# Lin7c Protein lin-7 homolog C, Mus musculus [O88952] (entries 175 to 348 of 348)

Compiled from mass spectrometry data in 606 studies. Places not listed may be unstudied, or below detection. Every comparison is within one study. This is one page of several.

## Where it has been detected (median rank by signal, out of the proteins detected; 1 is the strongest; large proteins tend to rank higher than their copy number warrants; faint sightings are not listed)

* heart infarct border zone  no. 1700 of 2900 (1 study)
* rectus femoris muscle  no. 1600 of 2700 (1 study)
* forepaw  no. 1800 of 3500 (1 study)
* primary neurons  no. 3000 of 9200 (1 study)
* quadriceps muscle  no. 2200 of 4700 (2 studies, 2100 to 2300)
* hepatocytes  no. 2700 of 7100 (2 studies, 2100 to 3300)
* B16 cells  no. 2400 of 5600 (1 study)
* morula  no. 2100 of 4300 (2 studies, 2000 to 2300)
* corpus callosum  no. 2300 of 5100 (2 studies, 2000 to 2700)
* CLU177 cells  no. 2100 of 4100 (1 study)
* late 2-cell embryo  no. 2400 of 5200 (2 studies, 1900 to 2800)
* muscle  no. 1900 of 3500 (1 study)
* T cells  no. 2700 of 6800 (2 studies, 2200 to 3300)
* prefrontal cortex  no. 2600 of 6200 (3 studies, 2100 to 3100)
* Ba/F3 cells  no. 2400 of 5300 (2 studies, 2100 to 2800)
* testis  no. 3000 of 8400 (3 studies, 2600 to 4900)
* back skin  no. 2000 of 3600 (1 study)
* γδT17 cells  no. 2600 of 6100 (1 study)
* diaphragm  no. 2600 of 6100 (1 study)
* calvarial osteoblasts  no. 2400 of 4800 (1 study)
* C2C12 cells  no. 2700 of 6100 (2 studies, 1600 to 3800)
* hematopoietic progenitor cells  no. 2800 of 6600 (1 study)
* cortical astrocytes  no. 2800 of 6500 (1 study)
* peritoneal mast cells  no. 2400 of 4700 (1 study)
* gastruloids  no. 2500 of 5000 (1 study)
* soleus muscle  no. 2400 of 4500 (6 studies, 1500 to 3400)
* cortical neurons (Mus musculus with West Nile virus)  no. 2400 of 4800 (1 study)
* late 1-cell embryo  no. 2600 of 5200 (2 studies, 2100 to 3000)
* sperm  no. 2200 of 3800 (2 studies, 1800 to 2600)
* Pfa1 cells  no. 2300 of 4100 (1 study)
* spermatogonia  no. 2800 of 5900 (2 studies, 2400 to 3100)
* tenocytes  no. 2800 of 6200 (1 study)
* forebrain  no. 2400 of 4700 (2 studies, 1100 to 3800)
* MII oocytes  no. 2600 of 5200 (2 studies, 2000 to 3100)
* cardiomyocytes  no. 2700 of 5800 (2 studies, 2300 to 3200)
* neuroblastoma tumor  no. 3300 of 8200 (2 studies, 1500 to 5100)
* CD4+ T cells  no. 3100 of 7100 (7 studies, 1900 to 4300)
* E0771 cells  no. 2900 of 6000 (1 study)
* glomerular endothelial cells  no. 2400 of 4000 (1 study)
* T-cell blasts  no. 2400 of 4100 (1 study)
* primary myoblasts  no. 2700 of 5000 (2 studies, 2100 to 3300)
* spinal cord stem cell cultures  no. 2700 of 4900 (1 study)
* peritoneal exudate cells  no. 2600 of 4700 (1 study)
* AML cells  no. 2900 of 5600 (1 study)
* KP-1 cells  no. 2300 of 3600 (1 study)
* LLC cells  no. 2800 of 5500 (1 study)
* spinal cord neural stem cells  no. 2900 of 5400 (1 study)
* CD8+ T cells  no. 3300 of 6700 (11 studies, middle half 2400 to 4000)
* NSC-34 cells  no. 3200 of 6300 (1 study)
* BV-2 cells  no. 3200 of 6200 (3 studies, 1900 to 3200)
* calvaria  no. 2800 of 4600 (1 study)
* liver sinusoidal endothelial cells  no. 3400 of 6500 (1 study)
* Th2 cells  no. 3600 of 7200 (2 studies, 3100 to 4000)
* cytotoxic T cells  no. 3400 of 6600 (5 studies, 2800 to 3800)
* cortical GFP-negative cells  no. 2900 of 4700 (1 study)
* nucleus accumbens  no. 3100 of 5400 (1 study)
* activated B cells  no. 3800 of 7800 (2 studies, 3700 to 3900)
* lung fibroblasts  no. 3800 of 7100 (1 study)
* bEnd.3 cells  no. 3300 of 5300 (2 studies, 2900 to 3700)
* lymph node T cells  no. 3800 of 7000 (1 study)
* muscle stem cells  no. 3500 of 5900 (2 studies, 2800 to 4200)
* N9 microglia  no. 3700 of 6300 (1 study)
* B16-F10 cells  no. 4100 of 7400 (1 study)
* immortalized macrophages  no. 3400 of 4900 (1 study)
* blood myeloid cells  no. 4200 of 6000 (1 study)
* B cells  no. 4500 of 6800 (2 studies, 4000 to 5100)
* ML-1 cells  no. 4600 of 7000 (1 study)
* embryo head  no. 5000 of 7400 (1 study)

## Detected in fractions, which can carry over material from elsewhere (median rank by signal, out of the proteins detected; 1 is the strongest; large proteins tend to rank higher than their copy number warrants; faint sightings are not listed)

* kidney, nuclear extract  no. 210 of 7200 (1 study)
* lung, nuclear extract  no. 320 of 7400 (1 study)
* E0771 LM2 cells, plasma membrane  no. 240 of 3300 (1 study)
* GT1-7 cells, mitochondria  no. 290 of 3400 (1 study)
* cerebral cortex, synaptosomes  no. 490 of 8100 (1 study)
* GT1-7 cells, light organelle pellet  no. 330 of 3500 (1 study)
* sciatic nerve, myelin  no. 200 of 1000 (1 study)
* hippocampus, synaptosomes  no. 540 of 6600 (2 studies, 500 to 570)
* iKras PDAC cells, OOPS organic phase  no. 360 of 2600 (1 study)
* inferior colliculus, synaptosome-enriched P2 fraction  no. 540 of 4700 (1 study)
* liver, nuclear extract  no. 650 of 6500 (1 study)
* brain, synaptoneurosomes  no. 570 of 4300 (1 study)
* hepatic stellate cells, membranes  no. 550 of 3900 (1 study)
* hippocampus, cytosol  no. 850 of 7800 (1 study)
* T-cell blasts, T-cell immunological synaptosomes  no. 550 of 3300 (1 study)
* MIN6 cells, culture medium  no. 320 of 1100 (1 study)
* cerebral cortex, synaptic fraction  no. 410 of 1700 (1 study)
* brain, extracellular vesicles  no. 620 of 3700 (1 study)
* cancer-associated fibroblasts, culture medium  no. 600 of 3400 (1 study)
* stem cells, chromatin  no. 680 of 4300 (1 study)
* cortical neuron neurites, neurites  no. 710 of 4500 (1 study)
* cerebral cortex, cytosol  no. 960 of 8200 (1 study)
* frontal cortex, synaptosomes  no. 600 of 3100 (1 study)
* brain, synaptosomes  no. 470 of 1800 (1 study)
* mesothelial cells, membranes  no. 860 of 6000 (1 study)
* striatum, synaptosomes  no. 990 of 7800 (1 study)
* lung, extracellular vesicles  no. 590 of 2600 (1 study)
* brain, mitochondria  no. 650 of 3100 (1 study)
* iKras PDAC cells, RNA-bound proteins (OOPS interface)  no. 570 of 2200 (1 study)
* embryonic stem cells, nucleus  no. 1100 of 6700 (1 study)
* hepatic stellate cells, cytosol  no. 730 of 3100 (1 study)
* cortical neuron soma, soma  no. 1000 of 5800 (1 study)
* cortical cultures, culture medium (Mus musculus with Human alphaherpesvirus 1)  no. 700 of 2600 (1 study)
* cortical cultures, culture medium  no. 700 of 2500 (1 study)
* cerebellum, synaptic membranes  no. 790 of 3000 (1 study)
* T-cell blasts, exosomes  no. 840 of 3100 (1 study)
* gonadal white adipocytes, culture medium  no. 1300 of 6900 (1 study)
* hippocampus, synaptic membranes  no. 860 of 2900 (1 study)
* small intestinal epithelial cells, membranes  no. 1300 of 6400 (1 study)
* heart, membranes  no. 1400 of 4900 (1 study)
* brain microvessels, microvascular fragments  no. 2000 of 9100 (1 study)
* pluripotent stem cells, chromatin  no. 1500 of 5600 (1 study)
* liver, cytoplasm  no. 1900 of 6600 (1 study)
* bone marrow, membranes  no. 2600 of 8900 (1 study)

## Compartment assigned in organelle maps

* plasma membrane  liver, E14TG2a cells
* endoplasmic reticulum-golgi intermediate compartment and cis-golgi (UniProt gives cell membrane and basolateral cell membrane)  cortical neurons

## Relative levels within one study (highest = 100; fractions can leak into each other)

* podocytes 100, mesangial cells 33, glomerular endothelial cells 7
* lung 100, kidney 29, thymus 9, spleen 7
* brain 100, kidney 70, liver 42
* brain 100, kidney 64, small intestine 34, large intestine 34, down to bone marrow 10
* sciatic nerve 100, dorsal spinal cord 62, dorsal root ganglion 47, paw skin 37
* cone photoreceptors 100, rod photoreceptors 19
* fractions of 4T1 cells: small extracellular vesicles 100, blebbisomes 48, motile vesicles 44, large extracellular vesicles 38, down to 2800 g pellet 25

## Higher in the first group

* Lactobacillus reuteri lysate vs untreated, day 8 of differentiation — 3T3-L1 adipocytes differentiated in culture — 1.5× (n=4)
* activated vs naive — primary B cells from mouse lymph nodes — 3.1× (n=3)
* LPS and IL-4 (24 h) vs naive — CD19+ B cells sorted from lymph nodes of adult C57BL/6 mice — 1.8× (n=3)
* anti-CD40 (40 h) vs naive — B cells purified from lymph nodes of adult C57BL/6 mice — 2.4× (n=3)
* anti-CD40 + IL-4 (40 h) vs naive — B cells purified from lymph nodes of adult C57BL/6 mice — 2.5× (n=3)
* anti-IgM (40 h) vs naive — B cells purified from lymph nodes of adult C57BL/6 mice — 4.1× (n=3)
* anti-IgM + anti-CD40 (40 h) vs naive — B cells purified from lymph nodes of adult C57BL/6 mice — 3.7× (n=3); this study has 2 more such comparisons
* CD3/CD28 stimulation for 48 h vs not stimulated, Foxk1 knockout — CD8+ T cells from wild-type mice — 3.5× (n=4)
* Rbm20-R636Q homozygous (DCM) vs wild type, both given PBS — hearts of mice — 1.3× (n=4)
* LPS (6 h) vs untreated — immortalized mouse macrophages (wild type) — 1.8× (n=3)
* LPS (6 h) vs untreated, in MARCKS knockout cells — immortalized mouse macrophages with CRISPR MARCKS knockout — 2.2× (n=3)
* LPS (24 h) vs untreated, in MARCKS knockout cells — immortalized mouse macrophages with CRISPR MARCKS knockout — 1.8× (n=3)
* hepatocyte Tsc1 knockout with RagA GTP vs wild type — livers of adult female mice after 24 h fasting — 1.4× (n=4)
* liver-specific Lonp1 knockout vs wild type — liver of mice — 1.8× (n=3)
* day 21 vs day 7 of osteogenic differentiation — matrix vesicles isolated from extracellular matrix of MC3T3-E1 mouse osteoblast cultures — 1.4× (n=3)
* valinomycin with oleic acid vs valinomycin alone — mouse NIH-3T3 fibroblasts — quantified only in Valinomycin + oleic acid (n=3)
* postnatal day 10 vs day 5 — oocytes isolated from mouse ovaries — 2.7× (n=6)
* round spermatids vs late diplotene spermatocytes — sorted male germ cells from mouse testis — 3.6× (n=3)
* Mov10l1 conditional knockout vs littermate control — testes of adult mice — 2.3× (n=5)

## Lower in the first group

* wild-type C. rodentium-attached cells (6 dpi) vs uninfected — EpCAM+ colonic epithelial cells sorted from distal colon of C57BL/6 mice — 1.3× (n=3)
* CRM12 C. rodentium-attached cells (6 dpi) vs uninfected — EpCAM+ colonic epithelial cells sorted from distal colon of C57BL/6 mice — 1.3× (n=3)
* medium from Atg7 knockout adipocytes vs medium from wild type adipocytes, both on high-fat diet — medium conditioned for 24 h by gonadal white adipose tissue adipocytes from high-fat-diet-fed mice — 2.1× (n=4)
* day 4 neutrophils vs day 0 progenitors, control cells — neutrophils differentiated from mouse Hoxb8 cells for 4 days vs mouse Hoxb8 cell-derived progenitors, before differentiation — 2.1× (n=3)
* ischemia-reperfusion injury vs sham, both on control diet — kidney of male mice — 1.6× (n=3)
* DEN-induced tumor vs saline-treated liver — mitochondria isolated from liver of adult C3H/HeJ mice — 1.7× (n=8)
* IMT vs vehicle, both on a chow diet — ultrapure mitochondria isolated from liver of adult male C57BL/6N mice on a chow diet — 1.7× (n=3)
* bleomycin vs saline, in Vcan heterozygous mice — lung tissue of mice — 2.1× (n=3)
* valinomycin vs vehicle — mouse NIH-3T3 fibroblasts — quantified only in DMSO control (n=3)
* cycloheximide vs control — mouse NIH/3T3 fibroblasts — 1.6× (n=4)
* IFN-γ activation vs resting — phagosomes isolated from RAW264.7 mouse macrophages — 1.9× (n=3)

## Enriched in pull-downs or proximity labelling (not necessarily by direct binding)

* light irradiation (50 mA) vs 0 mA — biotin-labeled proteins enriched from mouse cerebellum after in vivo photo-proximity labeling with GRID2 nanobody Nb381-DBF and labeling reagent 2 — 2.9× (n=2)
* 3XFLAG-YAP pull-down vs 3XFLAG-Ruby pull-down — anti-FLAG pull-downs from conditionally immortalized mouse podocytes (hsMPs) expressing 3XFLAG-tagged protein — quantified only in YAP bait (n=5)
* 3XFLAG-TAZ pull-down vs 3XFLAG-Ruby pull-down — anti-FLAG pull-downs from conditionally immortalized mouse podocytes (hsMPs) expressing 3XFLAG-tagged protein — quantified only in TAZ bait (n=5)

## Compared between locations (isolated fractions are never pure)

* MoVes vs small EVs — extracellular vesicles from mouse 4T1 breast cancer cells — 2× lower (n=3)
* brain capillary fraction vs whole brain lysate — Mus musculus — 3.1× lower (n=4)
* isolated brain endothelial cells vs full brain tissue — Mus musculus — 1.8× lower (n=4)
* kidney vs brain — Mus musculus — 1.5× lower (n=2)
* kidney vs liver, ZT4 — Mus musculus nuclear extract — 3.1× higher (n=3)
* kidney vs liver, ZT7 — Mus musculus nuclear extract — 2.3× higher (n=3)
* abscess vs cortex, 4 days post infection — Mus musculus — 2.6× lower (n=3)
* liver vs brain — Mus musculus — 2.4× lower (n=2)
* lung vs kidney — Mus musculus — 3× higher (n=3)
* lung vs liver, ZT7 — Mus musculus nuclear extract — 1.9× higher (n=3)
* mesangial cells vs endothelial cells — Mus musculus — 4.5× higher (n=5)
* pDC vs cDC1 — Mus musculus — 1.8× lower (n=4)
* podocytes vs endothelial cells — Mus musculus — 13× higher (n=5)
* outer nuclear layer vs photoreceptor segments, in control mice — Mus musculus — 2.4× higher (n=6)
* TIS vs parental cell lysate — Mus musculus T-cell blasts — 42× higher (n=3)
* exosomes vs parental cell lysate — Mus musculus T-cell blasts — 30× higher (n=3)
* TIS vs parental cell lysate — Mus musculus T-cell blasts — 27× higher (n=3)
* exosomes vs parental cell lysate — Mus musculus T-cell blasts — 7.2× higher (n=3)
* CD8+ vs CD4+ T-cell blast lysate — Mus musculus T-cell blasts — 2× higher (n=3)

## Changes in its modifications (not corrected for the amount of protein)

* Y118 phosphotyrosine (O88952): Fgfr2 lacking exon 18 vs full-length Fgfr2 — mouse NMuMG mammary epithelial cells stably expressing the indicated construct — 3.1× higher (n=3)